## PPP2CB – Serine/threonine-protein phosphatase, Equus caballus

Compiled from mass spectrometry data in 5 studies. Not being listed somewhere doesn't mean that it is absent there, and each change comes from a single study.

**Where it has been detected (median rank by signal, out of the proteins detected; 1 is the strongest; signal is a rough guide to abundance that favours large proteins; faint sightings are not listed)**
left ventricle: no. 680 of 3600 (2 studies, 510 to 840)
right ventricle: no. 830 of 4600 (1 study)
right atrium: no. 770 of 3900 (2 studies, 610 to 930)
left atrium: no. 780 of 3800 (2 studies, 640 to 920)
synovial fluid: no. 340 of 670 (1 study)
superficial digital flexor tendon: no. 2300 of 4600 (1 study)
articular cartilage: no. 2000 of 3000 (1 study)